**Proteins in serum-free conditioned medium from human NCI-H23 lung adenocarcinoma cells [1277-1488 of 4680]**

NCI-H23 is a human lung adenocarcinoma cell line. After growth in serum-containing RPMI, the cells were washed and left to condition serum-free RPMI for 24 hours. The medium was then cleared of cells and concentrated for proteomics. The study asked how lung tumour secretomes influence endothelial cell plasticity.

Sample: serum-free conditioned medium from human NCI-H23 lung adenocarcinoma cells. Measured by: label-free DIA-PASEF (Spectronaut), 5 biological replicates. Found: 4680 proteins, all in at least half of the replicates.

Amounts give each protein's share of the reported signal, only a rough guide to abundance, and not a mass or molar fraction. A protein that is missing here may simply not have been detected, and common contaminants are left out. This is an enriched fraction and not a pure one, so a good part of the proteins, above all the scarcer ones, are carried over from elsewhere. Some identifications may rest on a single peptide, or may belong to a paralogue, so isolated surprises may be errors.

| gene | description | abundance (ppm) | found in |
| --- | --- | --- | --- |
| MYH10 | Myosin-10 | 110 | 5/5 |
| OGA | Protein O-GlcNAcase | 110 | 5/5 |
| GLA | Alpha-galactosidase A | 110 | 5/5 |
| CLCC1 | Chloride channel CLIC-like protein 1 | 110 | 5/5 |
| RIDA | 2-iminobutanoate/2-iminopropanoate deaminase | 110 | 5/5 |
| SCP2 | Sterol carrier protein 2 | 110 | 5/5 |
| PTPN11 | Tyrosine-protein phosphatase non-receptor type 11 | 110 | 5/5 |
| LYPLAL1 | Lysophospholipase-like protein 1 | 110 | 5/5 |
| HNRNPH3 | Heterogeneous nuclear ribonucleoprotein H3 | 110 | 5/5 |
| FAM161A | Protein FAM161A | 110 | 5/5 |
| NCOA6 | Nuclear receptor coactivator 6 | 110 | 5/5 |
| APLP2 | Amyloid beta precursor like protein 2 | 110 | 5/5 |
| PRKAR2A | cAMP-dependent protein kinase type II-alpha regulatory subunit | 110 | 5/5 |
| CXCL8 | Interleukin-8 | 110 | 5/5 |
| CSDE1 | Cold shock domain-containing protein E1 | 110 | 5/5 |
| CRIM1 | Cysteine-rich motor neuron 1 protein | 110 | 5/5 |
| RPL35 | Large ribosomal subunit protein uL29 | 110 | 5/5 |
| UBQLN1 | Ubiquilin-1 | 110 | 5/5 |
| RNMT | mRNA cap guanine-N(7) methyltransferase | 100 | 5/5 |
| PPP4C | Serine/threonine-protein phosphatase 4 catalytic subunit | 100 | 5/5 |
| LUC7L2 | Putative RNA-binding protein Luc7-like 2 | 100 | 5/5 |
| SLC7A5 | Large neutral amino acids transporter small subunit 1 | 100 | 5/5 |
| AP1M1 | AP-1 complex subunit mu-1 | 100 | 5/5 |
| GORASP2 | Golgi reassembly-stacking protein 2 | 100 | 5/5 |
| DDX6 | Probable ATP-dependent RNA helicase DDX6 | 100 | 5/5 |
| IPO9 | Importin-9 | 100 | 5/5 |
| RO60 | RNA-binding protein RO60 | 100 | 5/5 |
| ASAH1 | Acid ceramidase | 100 | 5/5 |
| MAP1LC3B2/MAP1LC3B | Microtubule-associated protein 1 light chain 3 beta 2 | 100 | 5/5 |
| SBDS | Ribosome maturation protein SBDS | 100 | 5/5 |
| KRAS | GTPase KRas | 100 | 5/5 |
| EML2 | Echinoderm microtubule-associated protein-like 2 | 100 | 5/5 |
| SRA1 | Steroid receptor RNA activator 1 | 100 | 5/5 |
| HADH | Hydroxyacyl-coenzyme A dehydrogenase, mitochondrial | 100 | 5/5 |
| ABCF1 | ATP-binding cassette sub-family F member 1 | 100 | 5/5 |
| PSMC6 | 26S proteasome regulatory subunit 10B | 100 | 5/5 |
| CNPY3 | Protein canopy homolog 3 | 100 | 5/5 |
| AP1G1 | AP-1 complex subunit gamma-1 | 100 | 5/5 |
| PPP1R7 | Protein phosphatase 1 regulatory subunit 7 | 100 | 5/5 |
| DNAJA1 | DnaJ homolog subfamily A member 1 | 100 | 5/5 |
| TARDBP | TAR DNA-binding protein 43 | 100 | 5/5 |
| RANBP3 | Ran-binding protein 3 | 100 | 5/5 |
| SLC39A10 | Zinc transporter ZIP10 | 100 | 5/5 |
| SDSL | Serine dehydratase-like | 100 | 5/5 |
| LARS1 | Leucine--tRNA ligase, cytoplasmic | 100 | 5/5 |
| BZW2 | eIF5-mimic protein 1 | 100 | 5/5 |
| BLMH | Bleomycin hydrolase | 100 | 5/5 |
| PEX19 | Peroxisomal biogenesis factor 19 | 100 | 5/5 |
| CACHD1 | VWFA and cache domain-containing protein 1 | 100 | 5/5 |
| U2AF2 | Splicing factor U2AF 65 kDa subunit | 100 | 5/5 |
| STAT1 | Signal transducer and activator of transcription 1-alpha/beta | 100 | 5/5 |
| NRDC | Nardilysin | 100 | 5/5 |
| ESYT1 | Extended synaptotagmin-1 | 100 | 5/5 |
| ARL8A/ARL8B | ADP-ribosylation factor-like protein 8A | 99 | 5/5 |
| SERPINE1 | Plasminogen activator inhibitor 1 | 99 | 5/5 |
| DHPS | Deoxyhypusine synthase | 99 | 5/5 |
| PNPT1 | Polyribonucleotide nucleotidyltransferase 1, mitochondrial | 99 | 5/5 |
| RTRAF | RNA transcription, translation and transport factor protein | 99 | 5/5 |
| SEC31A | Protein transport protein Sec31A | 99 | 5/5 |
| MRPL12 | Large ribosomal subunit protein bL12m | 99 | 5/5 |
| WDR5 | WD repeat-containing protein 5 | 98 | 5/5 |
| OXCT1 | Succinyl-CoA:3-ketoacid coenzyme A transferase 1, mitochondrial | 98 | 5/5 |
| LRRC59 | Leucine-rich repeat-containing protein 59 | 98 | 5/5 |
| FSTL3 | Follistatin-related protein 3 | 98 | 5/5 |
| FLYWCH2 | FLYWCH family member 2 | 98 | 5/5 |
| AHNAK2 | Protein AHNAK2 | 98 | 5/5 |
| RABGGTB | Geranylgeranyl transferase type-2 subunit beta | 98 | 5/5 |
| MGAT1 | Alpha-1,3-mannosyl-glycoprotein 2-beta-N-acetylglucosaminyltransferase | 98 | 5/5 |
| GOLM1 | Golgi membrane protein 1 | 98 | 5/5 |
| UBA3 | NEDD8-activating enzyme E1 catalytic subunit | 98 | 5/5 |
| RPL3 | Large ribosomal subunit protein uL3 | 98 | 5/5 |
| SEC13 | Protein SEC13 homolog | 98 | 5/5 |
| RPA3 | Replication protein A 14 kDa subunit | 98 | 5/5 |
| PYCARD | Apoptosis-associated speck-like protein containing a CARD | 98 | 5/5 |
| RABGGTA | Geranylgeranyl transferase type-2 subunit alpha | 97 | 5/5 |
| ADK | Adenosine kinase | 97 | 5/5 |
| UBAP2L | Ubiquitin-associated protein 2-like | 97 | 5/5 |
| PAFAH1B2 | Platelet-activating factor acetylhydrolase IB subunit alpha2 | 97 | 5/5 |
| IMPA1 | Inositol monophosphatase 1 | 97 | 5/5 |
| RPL27A | Large ribosomal subunit protein uL15 | 97 | 5/5 |
| RRM2B | Ribonucleoside-diphosphate reductase subunit M2 B | 97 | 5/5 |
| DYNLRB1 | Dynein light chain roadblock-type 1 | 97 | 5/5 |
| YKT6 | Synaptobrevin homolog YKT6 | 97 | 5/5 |
| CRK | Adapter molecule crk | 97 | 5/5 |
| OLFM1 | Noelin | 97 | 5/5 |
| SRP68 | Signal recognition particle subunit SRP68 | 97 | 5/5 |
| ROBO1 | Roundabout homolog 1 | 96 | 5/5 |
| UBA6 | Ubiquitin-like modifier-activating enzyme 6 | 96 | 5/5 |
| OAT | Ornithine aminotransferase, mitochondrial | 96 | 5/5 |
| SRSF10 | Serine/arginine-rich splicing factor 10 | 96 | 5/5 |
| MTREX | Exosome RNA helicase MTR4 | 96 | 5/5 |
| ABI2 | Abl interactor 2 | 96 | 5/5 |
| ARPC5L | Actin-related protein 2/3 complex subunit 5-like protein | 96 | 5/5 |
| SRRM2 | Serine/arginine repetitive matrix protein 2 | 96 | 5/5 |
| PDE6D | Retinal rod rhodopsin-sensitive cGMP 3',5'-cyclic phosphodiesterase subunit delta | 96 | 5/5 |
| RALB | Ras-related protein Ral-B | 96 | 5/5 |
| JAM3 | Junctional adhesion molecule C | 96 | 5/5 |
| CDC34 | Ubiquitin-conjugating enzyme E2 R1 | 95 | 5/5 |
| PDCL3 | Phosducin-like protein 3 | 95 | 5/5 |
| SERPINB9 | Serpin B9 | 95 | 5/5 |
| CAPN1 | Calpain-1 catalytic subunit | 95 | 5/5 |
| MFAP1 | Microfibrillar-associated protein 1 | 95 | 5/5 |
| CHMP3 | Charged multivesicular body protein 3 | 95 | 5/5 |
| LRRFIP1 | Leucine-rich repeat flightless-interacting protein 1 | 95 | 5/5 |
| XPO5 | Exportin-5 | 95 | 5/5 |
| MMP1 | Interstitial collagenase | 95 | 5/5 |
| CHID1 | Chitinase domain-containing protein 1 | 95 | 5/5 |
| UBFD1 | Ubiquitin domain-containing protein UBFD1 | 95 | 5/5 |
| BCAT2 | Branched-chain-amino-acid aminotransferase, mitochondrial | 95 | 5/5 |
| DDB2 | DNA damage-binding protein 2 | 95 | 5/5 |
| PLS1 | Plastin-1 | 94 | 5/5 |
| TCERG1 | Transcription elongation regulator 1 | 94 | 5/5 |
| GNB1 | Guanine nucleotide-binding protein G(I)/G(S)/G(T) subunit beta-1 | 94 | 5/5 |
| PLXNB2 | Plexin-B2 | 94 | 5/5 |
| DNAJA2 | DnaJ homolog subfamily A member 2 | 94 | 5/5 |
| AHCYL1 | S-adenosylhomocysteine hydrolase-like protein 1 | 94 | 5/5 |
| MESD | LRP chaperone MESD | 94 | 5/5 |
| DBNL | Drebrin-like protein | 94 | 5/5 |
| SF1 | Splicing factor 1 | 94 | 5/5 |
| CCDC43 | Coiled-coil domain-containing protein 43 | 94 | 5/5 |
| ECM1 | Extracellular matrix protein 1 | 94 | 5/5 |
| VPS45 | Vacuolar protein sorting-associated protein 45 | 94 | 5/5 |
| COL2A1 | Collagen alpha-1(II) chain | 93 | 5/5 |
| PLPBP | Pyridoxal phosphate homeostasis protein | 93 | 5/5 |
| SNX3 | Sorting nexin-3 | 93 | 5/5 |
| DLST | Dihydrolipoyllysine-residue succinyltransferase component of 2-oxoglutarate dehydrogenase complex, mitochondrial | 93 | 5/5 |
| NECAP2 | Adaptin ear-binding coat-associated protein 2 | 93 | 5/5 |
| TSTD1 | Thiosulfate:glutathione sulfurtransferase | 93 | 5/5 |
| EPHA2 | Ephrin type-A receptor 2 | 93 | 5/5 |
| GPKOW | G-patch domain and KOW motifs-containing protein | 93 | 5/5 |
| SNX27 | Sorting nexin-27 | 93 | 5/5 |
| RPIA | Ribose-5-phosphate isomerase | 93 | 5/5 |
| KIF5B | Kinesin-1 heavy chain | 93 | 5/5 |
| SRRT | Serrate RNA effector molecule homolog | 93 | 5/5 |
| MOB1B/MOB1A | MOB kinase activator 1B | 93 | 5/5 |
| KIF21A | Kinesin-like protein KIF21A | 93 | 5/5 |
| CSRP2 | Cysteine and glycine-rich protein 2 | 92 | 5/5 |
| DCK | Deoxycytidine kinase | 92 | 5/5 |
| RCN2 | Reticulocalbin-2 | 92 | 5/5 |
| UQCRH | Cytochrome b-c1 complex subunit 6, mitochondrial | 92 | 5/5 |
| CDC5L | Cell division cycle 5-like protein | 92 | 5/5 |
| RPS17 | Small ribosomal subunit protein eS17 | 92 | 5/5 |
| MDP1 | Magnesium-dependent phosphatase 1 | 92 | 5/5 |
| GALNS | N-acetylgalactosamine-6-sulfatase | 92 | 5/5 |
| BLOC1S5 | Biogenesis of lysosome-related organelles complex 1 subunit 5 | 92 | 5/5 |
| MDK | Midkine | 92 | 5/5 |
| BCLAF1 | Bcl-2-associated transcription factor 1 | 92 | 5/5 |
| MINPP1 | Multiple inositol polyphosphate phosphatase 1 | 91 | 5/5 |
| EFNB3 | Ephrin-B3 | 91 | 5/5 |
| TSSC4 | U5 small nuclear ribonucleoprotein TSSC4 | 91 | 5/5 |
| PDCD10 | Programmed cell death protein 10 | 91 | 5/5 |
| SUMF2 | Inactive C-alpha-formylglycine-generating enzyme 2 | 91 | 5/5 |
| SAFB | Scaffold attachment factor B1 | 91 | 5/5 |
| ULBP2 | UL16-binding protein 2 | 91 | 5/5 |
| THSD4 | Thrombospondin type-1 domain-containing protein 4 | 91 | 5/5 |
| UPP1 | Uridine phosphorylase 1 | 91 | 5/5 |
| PSMD5 | 26S proteasome non-ATPase regulatory subunit 5 | 91 | 5/5 |
| UCHL3 | Ubiquitin carboxyl-terminal hydrolase isozyme L3 | 91 | 5/5 |
| PPM1A | Protein phosphatase 1A | 90 | 5/5 |
| UBE2E3 | Ubiquitin-conjugating enzyme E2 E3 | 90 | 5/5 |
| RALY | RNA-binding protein Raly | 90 | 5/5 |
| APLP1 | Amyloid beta precursor like protein 1 | 90 | 5/5 |
| HNRNPUL2 | Heterogeneous nuclear ribonucleoprotein U-like protein 2 | 90 | 5/5 |
| PPP2R5D | Serine/threonine-protein phosphatase 2A 56 kDa regulatory subunit delta isoform | 90 | 5/5 |
| GCSH | Glycine cleavage system H protein, mitochondrial | 90 | 4/5 |
| PPP2R5E | Serine/threonine-protein phosphatase 2A 56 kDa regulatory subunit epsilon isoform | 90 | 5/5 |
| ATP2B1 | Plasma membrane calcium-transporting ATPase 1 | 90 | 5/5 |
| EPHA7 | Ephrin type-A receptor 7 | 90 | 5/5 |
| CPSF7 | Cleavage and polyadenylation specificity factor subunit 7 | 90 | 5/5 |
| PTRHD1 | Putative peptidyl-tRNA hydrolase PTRHD1 | 90 | 5/5 |
| UBE2Z | Ubiquitin-conjugating enzyme E2 Z | 89 | 5/5 |
| UTP14A | U3 small nucleolar RNA-associated protein 14 homolog A | 89 | 5/5 |
| STAT3 | Signal transducer and activator of transcription 3 | 89 | 5/5 |
| PSME3 | Proteasome activator complex subunit 3 | 89 | 5/5 |
| TOR1B | Torsin-1B | 89 | 5/5 |
| LMAN2 | Vesicular integral-membrane protein VIP36 | 89 | 5/5 |
| SUSD5 | Sushi domain-containing protein 5 | 89 | 5/5 |
| PPP1CC | Serine/threonine-protein phosphatase PP1-gamma catalytic subunit | 89 | 5/5 |
| IGF2 | Insulin-like growth factor 2 | 89 | 5/5 |
| RBBP9 | Serine hydrolase RBBP9 | 89 | 5/5 |
| GCLM | Glutamate--cysteine ligase regulatory subunit | 89 | 5/5 |
| NQO2 | Ribosyldihydronicotinamide dehydrogenase [quinone] | 89 | 5/5 |
| DIAPH1 | Protein diaphanous homolog 1 | 88 | 5/5 |
| UBE2G1 | Ubiquitin-conjugating enzyme E2 G1 | 88 | 5/5 |
| AASDHPPT | L-aminoadipate-semialdehyde dehydrogenase-phosphopantetheinyl transferase | 88 | 5/5 |
| NT5E | 5'-nucleotidase | 88 | 5/5 |
| TIMM9 | Mitochondrial import inner membrane translocase subunit Tim9 | 88 | 5/5 |
| MARCKSL1 | MARCKS-related protein | 88 | 5/5 |
| PAPSS2 | Bifunctional 3'-phosphoadenosine 5'-phosphosulfate synthase 2 | 88 | 5/5 |
| NECTIN1 | Nectin-1 | 88 | 5/5 |
| PTPRS | Receptor-type tyrosine-protein phosphatase S | 88 | 5/5 |
| CCDC25 | Coiled-coil domain-containing protein 25 | 88 | 5/5 |
| DLK2 | Protein delta homolog 2 | 87 | 5/5 |
| PRPF8 | Pre-mRNA-processing-splicing factor 8 | 87 | 5/5 |
| RPE | Ribulose-phosphate 3-epimerase | 87 | 5/5 |
| PRMT3 | Protein arginine N-methyltransferase 3 | 87 | 5/5 |
| GMPR2 | GMP reductase 2 | 87 | 5/5 |
| ACADVL | Very long-chain specific acyl-CoA dehydrogenase, mitochondrial | 87 | 5/5 |
| PKN2 | Serine/threonine-protein kinase N2 | 87 | 5/5 |
| UBE2R2 | Ubiquitin-conjugating enzyme E2 R2 | 87 | 5/5 |
| IL17RD | Interleukin-17 receptor D | 86 | 5/5 |
| TPR | Nucleoprotein TPR | 86 | 5/5 |
| PPIL4 | Peptidyl-prolyl cis-trans isomerase-like 4 | 86 | 5/5 |
| DNM2 | Dynamin-2 | 86 | 5/5 |
| ATP6V1G1 | V-type proton ATPase subunit G 1 | 86 | 5/5 |
| CBFB | Core-binding factor subunit beta | 86 | 5/5 |
| OLFML3 | Olfactomedin-like protein 3 | 86 | 5/5 |
| NPLOC4 | Nuclear protein localization protein 4 homolog | 86 | 5/5 |
| SERPING1 | Plasma protease C1 inhibitor | 86 | 5/5 |
| IAH1 | Isoamyl acetate-hydrolyzing esterase 1 homolog | 86 | 5/5 |
| GCLC | Glutamate--cysteine ligase catalytic subunit | 85 | 5/5 |
| GABARAPL1 | Gamma-aminobutyric acid receptor-associated protein-like 1 | 85 | 5/5 |